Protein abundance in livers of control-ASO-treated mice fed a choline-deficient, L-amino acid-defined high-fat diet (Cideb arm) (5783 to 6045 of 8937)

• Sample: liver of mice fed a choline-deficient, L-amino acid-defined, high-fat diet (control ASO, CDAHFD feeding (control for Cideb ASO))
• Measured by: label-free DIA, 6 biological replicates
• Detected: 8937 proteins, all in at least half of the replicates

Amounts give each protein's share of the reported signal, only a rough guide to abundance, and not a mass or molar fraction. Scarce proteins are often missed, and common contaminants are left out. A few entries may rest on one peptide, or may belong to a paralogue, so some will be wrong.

| rank | gene name | protein id | protein | abundance (ppm) |
| --- | --- | --- | --- | --- |
| 5783 | Afg2b | A0A7N9VSG0 | ATPase family gene 2 protein homolog B | 3.8 |
| 5784 | Plekhg3 | Q4VAC9 | Pleckstrin homology domain-containing family G member 3 | 3.7 |
| 5785 | Ubxn6 | Q99PL6 | UBX domain-containing protein 6 | 3.7 |
| 5786 | Ubiad1 | Q9DC60 | UbiA prenyltransferase domain-containing protein 1 | 3.7 |
| 5787 | Clec1a | Q8BWY2 | C-type lectin domain family 1 member A | 3.7 |
| 5788 | Cdc37l1 | Q9CZP7 | Hsp90 co-chaperone Cdc37-like 1 | 3.7 |
| 5789 | Dalrd3 | Q6PJN8 | DALR anticodon-binding domain-containing protein 3 | 3.7 |
| 5790 | Anxa13 | Q99JG3 | Annexin A13 | 3.7 |
| 5791 | Mrps6 | P58064 | Small ribosomal subunit protein bS6m | 3.7 |
| 5792 | Tgfbrap1 | Q3UR70 | Transforming growth factor-beta receptor-associated protein 1 | 3.7 |
| 5793 | Sun1 | Q9D666 | SUN domain-containing protein 1 | 3.7 |
| 5794 | Angptl4 | Q9Z1P8 | Angiopoietin-related protein 4 | 3.7 |
| 5795 | Gatc | Q8CBY0 | Glutamyl-tRNA(Gln) amidotransferase subunit C, mitochondrial | 3.7 |
| 5796 | Klhdc10 | Q6PAR0 | Kelch domain-containing protein 10 | 3.7 |
| 5797 | Nop53 | Q8BK35 | Ribosome biogenesis protein NOP53 | 3.7 |
| 5798 | Lig1 | P37913 | DNA ligase 1 | 3.7 |
| 5799 | Wwc1 | Q5SXA9 | Protein KIBRA | 3.7 |
| 5800 | Abcc9 | P70170 | ATP-binding cassette sub-family C member 9 | 3.7 |
| 5801 | Ythdc1 | E9Q5K9 | YTH domain-containing protein 1 | 3.7 |
| 5802 | Dennd6a | Q8BH65 | Protein DENND6A | 3.7 |
| 5803 | Oma1 | Q9D8H7 | Metalloendopeptidase OMA1, mitochondrial | 3.7 |
| 5804 | Znf148 | Q61624 | Zinc finger protein 148 | 3.7 |
| 5805 | mt-Nd2 | P03893 | NADH-ubiquinone oxidoreductase chain 2 | 3.7 |
| 5806 | Haus8 | Q99L00 | HAUS augmin-like complex subunit 8 | 3.7 |
| 5807 | Anapc1 | P53995 | Anaphase-promoting complex subunit 1 | 3.7 |
| 5808 | Riox1 | Q9JJF3 | Ribosomal oxygenase 1 | 3.7 |
| 5809 | F8a1 | Q00558 | 40-kDa huntingtin-associated protein | 3.7 |
| 5810 | Eral1 | Q9CZU4 | GTPase Era, mitochondrial | 3.7 |
| 5811 | Nsrp1 | Q5NCR9 | Nuclear speckle splicing regulatory protein 1 | 3.7 |
| 5812 | Col6a6 | Q8C6K9 | Collagen alpha-6(VI) chain | 3.7 |
| 5813 | Tnfaip8 | Q921Z5 | Tumor necrosis factor alpha-induced protein 8 | 3.7 |
| 5814 | Cdk1 | P11440 | Cyclin-dependent kinase 1 | 3.7 |
| 5815 | Rnf128 | Q9D304 | E3 ubiquitin-protein ligase RNF128 | 3.7 |
| 5816 | Il6ra | P22272 | Interleukin-6 receptor subunit alpha | 3.7 |
| 5817 | Dop1b | Q3UHQ6 | Protein DOP1B | 3.7 |
| 5818 | Rbfa | Q6P3B9 | Putative ribosome-binding factor A, mitochondrial | 3.7 |
| 5819 | Tubb2b | Q9CWF2 | Tubulin beta-2B chain | 3.7 |
| 5820 | Rrp12 | Q6P5B0 | RRP12-like protein | 3.7 |
| 5821 | Grwd1 | Q810D6 | Glutamate-rich WD repeat-containing protein 1 | 3.7 |
| 5822 | Adprm | Q99KS6 | Manganese-dependent ADP-ribose/CDP-alcohol diphosphatase | 3.7 |
| 5823 | Hs6st3/Hs6st1 | Q9QYK4 | Heparan-sulfate 6-O-sulfotransferase 3 | 3.7 |
| 5824 | Mrpl42 | Q9CPV3 | Large ribosomal subunit protein mL42 | 3.7 |
| 5825 | Zyg11b | Q3UFS0 | Protein zyg-11 homolog B | 3.7 |
| 5826 | H2-DMa | P28078 | Class II histocompatibility antigen, M alpha chain | 3.7 |
| 5827 | Als2cl | Q60I26 | ALS2 C-terminal-like protein | 3.7 |
| 5828 | Cgref1 | Q8R1U2 | Cell growth regulator with EF hand domain protein 1 | 3.7 |
| 5829 | Vps53 | Q8CCB4 | Vacuolar protein sorting-associated protein 53 homolog | 3.7 |
| 5830 | Pom121 | Q8K3Z9 | Nuclear envelope pore membrane protein POM 121 | 3.7 |
| 5831 | Zmiz1 | Q6P1E1 | Zinc finger MIZ domain-containing protein 1 | 3.7 |
| 5832 | Mtmr9 | Q9Z2D0 | Myotubularin-related protein 9 | 3.7 |
| 5833 | Stx16 | Q8BVI5 | Syntaxin-16 | 3.7 |
| 5834 | Fut11 | Q8BHC9 | GDP-fucose protein O-fucosyltransferase 4 | 3.7 |
| 5835 | Vps39 | Q8R5L3 | Vam6/Vps39-like protein | 3.6 |
| 5836 | Nudt16l1 | Q8VHN8 | Tudor-interacting repair regulator protein | 3.6 |
| 5837 | Dip2a | Q8BWT5 | Disco-interacting protein 2 homolog A | 3.6 |
| 5838 | Saa3 | P04918 | Serum amyloid A-3 protein | 3.6 |
| 5839 | Ncor2/Ncor1 | Q9WU42 | Nuclear receptor corepressor 2 | 3.6 |
| 5840 | Itgax/Itgad | Q9QXH4 | Integrin alpha-X | 3.6 |
| 5841 | Alas2 | P08680 | 5-aminolevulinate synthase, erythroid-specific, mitochondrial | 3.6 |
| 5842 | Nol8 | Q3UHX0 | Nucleolar protein 8 | 3.6 |
| 5843 | Zer1 | Q80ZJ6 | Protein zer-1 homolog | 3.6 |
| 5844 | Ap5m1 | Q8BJ63 | AP-5 complex subunit mu-1 | 3.6 |
| 5845 | Tob1 | Q61471 | Protein Tob1 | 3.6 |
| 5846 | Rfc3 | Q8R323 | Replication factor C subunit 3 | 3.6 |
| 5847 | Mindy2 | Q6PDI6 | Ubiquitin carboxyl-terminal hydrolase MINDY-2 | 3.6 |
| 5848 | Gimd1 | E9PW74 | GTPase IMAP family member GIMD1 | 3.6 |
| 5849 | Adam17 | Q9Z0F8 | Disintegrin and metalloproteinase domain-containing protein 17 | 3.6 |
| 5850 | Daxx | O35613 | Death domain-associated protein 6 | 3.6 |
| 5851 | Etnk1 | Q9D4V0 | Ethanolamine kinase 1 | 3.6 |
| 5852 | Slc23a2 | Q9EPR4 | Solute carrier family 23 member 2 | 3.6 |
| 5853 | Crym | O54983 | Ketimine reductase mu-crystallin | 3.6 |
| 5854 | Slc12a2 | P55012 | Solute carrier family 12 member 2 | 3.6 |
| 5855 | Aagab | Q8R2R3 | Alpha- and gamma-adaptin-binding protein p34 | 3.6 |
| 5856 | Gna12 | P27600 | Guanine nucleotide-binding protein subunit alpha-12 | 3.6 |
| 5857 | Fra10ac1 | Q8BP78 | Protein FRA10AC1 homolog | 3.6 |
| 5858 | Stxbp6 | Q8R3T5 | Syntaxin-binding protein 6 | 3.6 |
| 5859 | Usp40 | Q8BWR4 | Ubiquitin carboxyl-terminal hydrolase 40 | 3.6 |
| 5860 | Ids | Q08890 | Iduronate 2-sulfatase | 3.6 |
| 5861 | Scaf4 | Q7TSH6 | SR-related and CTD-associated factor 4 | 3.6 |
| 5862 | Jmjd7 | P0C872 | Bifunctional peptidase and (3S)-lysyl hydroxylase Jmjd7 | 3.6 |
| 5863 | Grtp1 | Q9D3N8 | Growth hormone-regulated TBC protein 1 | 3.6 |
| 5864 | Rbm19 | Q8R3C6 | Probable RNA-binding protein 19 | 3.6 |
| 5865 | Mblac1 | Q8BWY4 | Metallo-beta-lactamase domain-containing protein 1 | 3.6 |
| 5866 | Zfand2b | Q91X58 | AN1-type zinc finger protein 2B | 3.6 |
| 5867 | Riok2 | Q9CQS5 | Serine/threonine-protein kinase RIO2 | 3.6 |
| 5868 | Rcor1 | Q8CFE3 | REST corepressor 1 | 3.6 |
| 5869 | Golph3l | Q8R088 | Golgi phosphoprotein 3-like | 3.6 |
| 5870 | Tsc22d2 | E9Q7M2 | TSC22 domain family protein 2 | 3.6 |
| 5871 | Ptprg | Q05909 | Receptor-type tyrosine-protein phosphatase gamma | 3.6 |
| 5872 | Cc2d1a | Q8K1A6 | Coiled-coil and C2 domain-containing protein 1A | 3.5 |
| 5873 | Zfyve21 | Q8VCM3 | Zinc finger FYVE domain-containing protein 21 | 3.5 |
| 5874 | Tmem263 | Q9DAM7 | Transmembrane protein 263 | 3.5 |
| 5875 | Oaf | Q8QZR4 | Out at first protein homolog | 3.5 |
| 5876 | Arhgef40 | Q3UPH7 | Rho guanine nucleotide exchange factor 40 | 3.5 |
| 5877 | Szt2 | A2A9C3 | KICSTOR complex protein SZT2 | 3.5 |
| 5878 | Col6a5 | A6H584 | Collagen alpha-5(VI) chain | 3.5 |
| 5879 | Usp38 | Q8BW70 | Ubiquitin carboxyl-terminal hydrolase 38 | 3.5 |
| 5880 | Mpp7 | Q8BVD5 | MAGUK p55 subfamily member 7 | 3.5 |
| 5881 | Taf7 | Q9R1C0 | Transcription initiation factor TFIID subunit 7 | 3.5 |
| 5882 | Abcb1a | P21447 | ATP-dependent translocase ABCB1 | 3.5 |
| 5883 | Ddx28 | Q9CWT6 | Probable ATP-dependent RNA helicase DDX28 | 3.5 |
| 5884 | Utp14a | Q640M1 | U3 small nucleolar RNA-associated protein 14 homolog A | 3.5 |
| 5885 | Nckipsd | Q9ESJ4 | NCK-interacting protein with SH3 domain | 3.5 |
| 5886 | Rbsn | Q80Y56 | Rabenosyn-5 | 3.5 |
| 5887 | Stxbp5 | Q8K400 | Syntaxin-binding protein 5 | 3.5 |
| 5888 | Mettl17 | Q3U2U7 | Ribosome assembly protein METTL17, mitochondrial | 3.5 |
| 5889 | Ralgapa2 | A3KGS3 | Ral GTPase-activating protein subunit alpha-2 | 3.5 |
| 5890 | Ocrl | Q6NVF0 | Inositol polyphosphate 5-phosphatase OCRL | 3.5 |
| 5891 | Ralgapb | Q8BQZ4 | Ral GTPase-activating protein subunit beta | 3.5 |
| 5892 | Tmem63a | Q91YT8 | Mechanosensitive cation channel TMEM63A | 3.5 |
| 5893 | Tpd52l1 | O54818 | Tumor protein D53 | 3.5 |
| 5894 | Pla2r1 | Q62028 | Secretory phospholipase A2 receptor | 3.5 |
| 5895 | Setd2 | E9Q5F9 | Histone-lysine N-methyltransferase SETD2 | 3.5 |
| 5896 | F830016B08Rik | G3UWE2 | Interferon-gamma-inducible GTPase Ifgga4 protein | 3.5 |
| 5897 | Cbll1 | Q9JIY2 | E3 ubiquitin-protein ligase Hakai | 3.5 |
| 5898 | Avpr1a | Q62463 | Vasopressin V1a receptor | 3.5 |
| 5899 | Ca5b | Q9QZA0 | Carbonic anhydrase 5B, mitochondrial | 3.5 |
| 5900 | Usp3 | Q91W36 | Ubiquitin carboxyl-terminal hydrolase 3 | 3.5 |
| 5901 | Slc12a9 | Q99MR3 | Solute carrier family 12 member 9 | 3.5 |
| 5902 | Adra1b | P97717 | Alpha-1B adrenergic receptor | 3.5 |
| 5903 | Samd4b | Q80XS6 | Protein Smaug homolog 2 | 3.5 |
| 5904 | Mettl9 | Q9EPL4 | Protein-L-histidine N-pros-methyltransferase | 3.5 |
| 5905 | Mtatp8 | P03930 | ATP synthase F(0) complex subunit 8 | 3.5 |
| 5906 | Crtc2 | Q3U182 | CREB-regulated transcription coactivator 2 | 3.5 |
| 5907 | Dmac2 | Q9D7K5 | Distal membrane-arm assembly complex protein 2 | 3.5 |
| 5908 | Alpl | P09242 | Alkaline phosphatase, tissue-nonspecific isozyme | 3.5 |
| 5909 | Sumf1 | Q8R0F3 | Formylglycine-generating enzyme | 3.5 |
| 5910 | Maged1 | Q9QYH6 | Melanoma-associated antigen D1 | 3.5 |
| 5911 | Gnl3l | Q6PGG6 | Guanine nucleotide-binding protein-like 3-like protein | 3.5 |
| 5912 | Atp6ap2 | Q9CYN9 | Renin receptor | 3.5 |
| 5913 | Rpl7l1 | Q9D8M4 | Large ribosomal subunit protein uL30-like 1 | 3.5 |
| 5914 | Znf592 | Q8BHZ4 | Zinc finger protein 592 | 3.5 |
| 5915 | Mfsd5 | Q921Y4 | Molybdate-anion transporter | 3.5 |
| 5916 | Serinc5 | Q8BHJ6 | Serine incorporator 5 | 3.5 |
| 5917 | Aftph | Q80WT5 | Aftiphilin | 3.5 |
| 5918 | Sgcb | P82349 | Beta-sarcoglycan | 3.5 |
| 5919 | Spats2 | Q8K1N4 | Spermatogenesis-associated serine-rich protein 2 | 3.5 |
| 5920 | Arhgef16 | Q3U5C8 | Rho guanine nucleotide exchange factor 16 | 3.5 |
| 5921 | Ap4e1 | Q80V94 | AP-4 complex subunit epsilon-1 | 3.5 |
| 5922 | Utp3 | Q9JI13 | Something about silencing protein 10 | 3.5 |
| 5923 | Wwp2/Wwp1 | Q9DBH0 | NEDD4-like E3 ubiquitin-protein ligase WWP2 | 3.5 |
| 5924 | Tax1bp3 | Q9DBG9 | Tax1-binding protein 3 | 3.5 |
| 5925 | Lipt2 | Q9D009 | Octanoyl-[acyl-carrier-protein]:protein N-octanoyltransferase LIPT2, mitochondrial | 3.4 |
| 5926 | Bud13 | Q8R149 | BUD13 homolog | 3.4 |
| 5927 | Lipo3 | F6RR30 | Lipase | 3.4 |
| 5928 | Irs2 | P81122 | Insulin receptor substrate 2 | 3.4 |
| 5929 | Zmynd11 | Q8R5C8 | Zinc finger MYND domain-containing protein 11 | 3.4 |
| 5930 | Kif3a/Kif3b | P28741 | Kinesin-like protein KIF3A | 3.4 |
| 5931 | Snx33 | Q4VAA7 | Sorting nexin-33 | 3.4 |
| 5932 | Tuba8/Tuba3a | Q9JJZ2 | Tubulin alpha-8 chain | 3.4 |
| 5933 | Axl | Q00993 | Tyrosine-protein kinase receptor UFO | 3.4 |
| 5934 | Atpsckmt | Q9D1Z3 | ATP synthase subunit C lysine N-methyltransferase | 3.4 |
| 5935 | Klhl22 | Q99JN2 | Kelch-like protein 22 | 3.4 |
| 5936 | Prxl2c | Q9D1A0 | Peroxiredoxin-like 2C | 3.4 |
| 5937 | Wfs1 | P56695 | Wolframin | 3.4 |
| 5938 | Cdadc1 | Q8BMD5 | Cytidine and dCMP deaminase domain-containing protein 1 | 3.4 |
| 5939 | Atp2a3 | Q64518 | Sarcoplasmic/endoplasmic reticulum calcium ATPase 3 | 3.4 |
| 5940 | Ccdc134 | Q8C7V8 | Coiled-coil domain-containing protein 134 | 3.4 |
| 5941 | Gpihbp1 | Q9D1N2 | Glycosylphosphatidylinositol-anchored high density lipoprotein-binding protein 1 | 3.4 |
| 5942 | Flt4 | P35917 | Vascular endothelial growth factor receptor 3 | 3.4 |
| 5943 | Lyrm2 | Q8R033 | LYR motif-containing protein 2 | 3.4 |
| 5944 | Rbm28 | Q8CGC6 | RNA-binding protein 28 | 3.4 |
| 5945 | Ndufaf5 | A2APY7 | Arginine-hydroxylase NDUFAF5, mitochondrial | 3.4 |
| 5946 | Nos1ap | Q9D3A8 | Carboxyl-terminal PDZ ligand of neuronal nitric oxide synthase protein | 3.4 |
| 5947 | Ints6 | Q6PCM2 | Integrator complex subunit 6 | 3.4 |
| 5948 | Ctbp2 | P56546 | C-terminal-binding protein 2 | 3.4 |
| 5949 | Hps5 | P59438 | BLOC-2 complex member HPS5 | 3.4 |
| 5950 | Ip6k1 | Q6PD10 | Inositol hexakisphosphate kinase 1 | 3.4 |
| 5951 | P20040 | P20040 | H-2 class II histocompatibility antigen, E-Q beta chain | 3.4 |
| 5952 | Vps37b | Q8R0J7 | Vacuolar protein sorting-associated protein 37B | 3.4 |
| 5953 | 9930111J21Rik1 | Q5SVP0 | RIKEN cDNA 9930111J21 gene 1 | 3.4 |
| 5954 | Tdg | P56581 | G/T mismatch-specific thymine DNA glycosylase | 3.4 |
| 5955 | Mon1a | Q6PDG8 | Vacuolar fusion protein MON1 homolog A | 3.4 |
| 5956 | Eogt | Q8BYW9 | EGF domain-specific O-linked N-acetylglucosamine transferase | 3.4 |
| 5957 | Retnlg | Q8K426 | Resistin-like gamma | 3.4 |
| 5958 | Ttc7b | E9Q6P5 | Tetratricopeptide repeat protein 7B | 3.4 |
| 5959 | Birc2 | Q62210 | Baculoviral IAP repeat-containing protein 2 | 3.4 |
| 5960 | Nf1 | Q04690 | Neurofibromin | 3.4 |
| 5961 | Rab24 | P35290 | Ras-related protein Rab-24 | 3.4 |
| 5962 | Ighv5-17 | P18525 | Ig heavy chain V region 5-84 | 3.4 |
| 5963 | Smarcal1 | Q8BJL0 | SWI/SNF-related matrix-associated actin-dependent regulator of chromatin subfamily A-like protein 1 | 3.4 |
| 5964 | Usf2 | Q64705 | Upstream stimulatory factor 2 | 3.4 |
| 5965 | C2cd5 | Q7TPS5 | C2 domain-containing protein 5 | 3.4 |
| 5966 | Nol6 | Q8R5K4 | Nucleolar protein 6 | 3.4 |
| 5967 | Atf7ip | Q7TT18 | Activating transcription factor 7-interacting protein 1 | 3.4 |
| 5968 | Pdpr | Q7TSQ8 | Pyruvate dehydrogenase phosphatase regulatory subunit, mitochondrial | 3.4 |
| 5969 | Atp8a1 | P70704 | Phospholipid-transporting ATPase IA | 3.4 |
| 5970 | Rpusd4 | Q9CWX4 | Pseudouridylate synthase RPUSD4, mitochondrial | 3.4 |
| 5971 | Prmt3 | Q922H1 | Protein arginine N-methyltransferase 3 | 3.4 |
| 5972 | Mapk8 | Q91Y86 | Mitogen-activated protein kinase 8 | 3.4 |
| 5973 | Phf11 | A6H5X4 | PHD finger protein 11 | 3.4 |
| 5974 | Rab23 | P35288 | Ras-related protein Rab-23 | 3.4 |
| 5975 | Pip4p2 | Q9CZX7 | Type 2 phosphatidylinositol 4,5-bisphosphate 4-phosphatase | 3.4 |
| 5976 | Pop7 | Q9DCH2 | Ribonuclease P protein subunit p20 | 3.4 |
| 5977 | Mto1 | Q923Z3 | 5-taurinomethyluridine-[tRNA] synthase subunit MTO1, mitochondrial | 3.4 |
| 5978 | Atrn | Q9WU60 | Attractin | 3.4 |
| 5979 | Trim2 | Q9ESN6 | Tripartite motif-containing protein 2 | 3.4 |
| 5980 | Pms1 | Q8K119 | PMS1 homolog 1, mismatch repair system component | 3.4 |
| 5981 | Bltp3b | A2RSJ4 | Bridge-like lipid transfer protein family member 3B | 3.4 |
| 5982 | Defa20 | Q45VN2 | Alpha-defensin 20 | 3.4 |
| 5983 | Yod1 | Q8CB27 | Ubiquitin thioesterase OTU1 | 3.4 |
| 5984 | H2-DMb1 | P35737 | Class II histocompatibility antigen, M beta 1 chain | 3.4 |
| 5985 | Mkln1 | O89050 | Muskelin | 3.4 |
| 5986 | Kifbp | Q6ZPU9 | KIF-binding protein | 3.4 |
| 5987 | Fiz1 | Q9WTJ4 | Flt3-interacting zinc finger protein 1 | 3.4 |
| 5988 | Ndel1 | Q9ERR1 | Nuclear distribution protein nudE-like 1 | 3.4 |
| 5989 | Homer3 | Q99JP6 | Homer protein homolog 3 | 3.4 |
| 5990 | Cd93 | O89103 | Complement component C1q receptor | 3.3 |
| 5991 | Ppara | P23204 | Peroxisome proliferator-activated receptor alpha | 3.3 |
| 5992 | Phospho2 | Q9D9M5 | Pyridoxal phosphate phosphatase PHOSPHO2 | 3.3 |
| 5993 | Sap130 | Q8BIH0 | Histone deacetylase complex subunit SAP130 | 3.3 |
| 5994 | Tmem86b | Q497J1 | Lysoplasmalogenase TMEM86B | 3.3 |
| 5995 | Dvl1 | P51141 | Segment polarity protein dishevelled homolog DVL-1 | 3.3 |
| 5996 | Zhx1 | P70121 | Zinc fingers and homeoboxes protein 1 | 3.3 |
| 5997 | Lpcat1 | Q3TFD2 | Lysophosphatidylcholine acyltransferase 1 | 3.3 |
| 5998 | Mafg | O54790 | Transcription factor MafG | 3.3 |
| 5999 | Rnaseh2b | Q80ZV0 | Ribonuclease H2 subunit B | 3.3 |
| 6000 | Rnf113a2 | Q8R3P8 | Ring finger protein 113A2 | 3.3 |
| 6001 | Spint2 | Q9WU03 | Kunitz-type protease inhibitor 2 | 3.3 |
| 6002 | Gcfc2 | Q8BKT3 | Intron Large complex component GCFC2 | 3.3 |
| 6003 | Stk11 | Q9WTK7 | Serine/threonine-protein kinase STK11 | 3.3 |
| 6004 | Ntpcr | Q9CQA9 | Cancer-related nucleoside-triphosphatase homolog | 3.3 |
| 6005 | H2-Eb1 | P20040 | H-2 class II histocompatibility antigen, E-Q beta chain | 3.3 |
| 6006 | Tut4 | B2RX14 | Terminal uridylyltransferase 4 | 3.3 |
| 6007 | Lamtor2 | Q9JHS3 | Ragulator complex protein LAMTOR2 | 3.3 |
| 6008 | Krtcap2 | Q5RL79 | Dolichyl-diphosphooligosaccharide--protein glycosyltransferase subunit KCP2 | 3.3 |
| 6009 | Wipf2 | Q6PEV3 | WAS/WASL-interacting protein family member 2 | 3.3 |
| 6010 | Fcf1 | Q9CTH6 | rRNA-processing protein FCF1 homolog | 3.3 |
| 6011 | Rab8b | P61028 | Ras-related protein Rab-8B | 3.3 |
| 6012 | Ubxn8 | Q9QZ49 | UBX domain-containing protein 8 | 3.3 |
| 6013 | Pcolce | Q61398 | Procollagen C-endopeptidase enhancer 1 | 3.3 |
| 6014 | Pstpip2 | Q99M15 | Proline-serine-threonine phosphatase-interacting protein 2 | 3.3 |
| 6015 | Pank2 | Q7M753 | Pantothenate kinase 2, mitochondrial | 3.3 |
| 6016 | Urb2 | E9Q7L1 | URB2 ribosome biogenesis 2 homolog (S. cerevisiae) | 3.3 |
| 6017 | Khnyn | Q80U38 | Protein KHNYN | 3.3 |
| 6018 | Capn5 | O08688 | Calpain-5 | 3.3 |
| 6019 | Ighv9-2 | A0A075B5S9 | Immunoglobulin heavy variable V9-2 | 3.3 |
| 6020 | Prmt9 | Q3U3W5 | Protein arginine N-methyltransferase 9 | 3.3 |
| 6021 | Dennd4a | E9Q8V6 | DENN/MADD domain containing 4A | 3.3 |
| 6022 | Gbp5 | Q8CFB4 | Guanylate-binding protein 5 | 3.3 |
| 6023 | Nosip | Q9D6T0 | Nitric oxide synthase-interacting protein | 3.3 |
| 6024 | Gucy1a2 | F8VQK3 | guanylate cyclase | 3.3 |
| 6025 | Ntan1 | Q64311 | Protein N-terminal asparagine amidohydrolase | 3.3 |
| 6026 | Ppm1h | Q3UYC0 | Protein phosphatase 1H | 3.3 |
| 6027 | Brd3 | Q8K2F0 | Bromodomain-containing protein 3 | 3.3 |
| 6028 | Dcaf5 | Q80T85 | DDB1- and CUL4-associated factor 5 | 3.3 |
| 6029 | Acbd6 | Q9D061 | Acyl-CoA-binding domain-containing protein 6 | 3.3 |
| 6030 | Pde8a | O88502 | High affinity cAMP-specific and IBMX-insensitive 3',5'-cyclic phosphodiesterase 8A | 3.3 |
| 6031 | Golga1 | Q9CW79 | Golgin subfamily A member 1 | 3.3 |
| 6032 | Ammecr1l | Q8JZZ6 | AMMECR1-like protein | 3.3 |
| 6033 | Lpxn | Q99N69 | Leupaxin | 3.3 |
| 6034 | Ppm1l | Q8BHN0 | Protein phosphatase 1L | 3.3 |
| 6035 | Dcun1d3 | Q8K0V2 | DCN1-like protein 3 | 3.3 |
| 6036 | Csl | Q80X68 | Citrate synthase | 3.3 |
| 6037 | Tbx3 | P70324 | T-box transcription factor TBX3 | 3.3 |
| 6038 | Pcif1 | P59114 | mRNA (2'-O-methyladenosine-N(6)-)-methyltransferase | 3.3 |
| 6039 | Dlg3 | P70175 | Disks large homolog 3 | 3.3 |
| 6040 | Map3k7 | Q62073 | Mitogen-activated protein kinase kinase kinase 7 | 3.3 |
| 6041 | Ddhd2 | Q80Y98 | Triacylglycerol hydrolase DDHD2 | 3.3 |
| 6042 | Ephb4 | P54761 | Ephrin type-B receptor 4 | 3.3 |
| 6043 | Fam234b | Q8BYI8 | Protein FAM234B | 3.3 |
| 6044 | Polg2 | Q9QZM2 | DNA polymerase subunit gamma-2 | 3.3 |
| 6045 | Nbn | Q9R207 | Nibrin | 3.3 |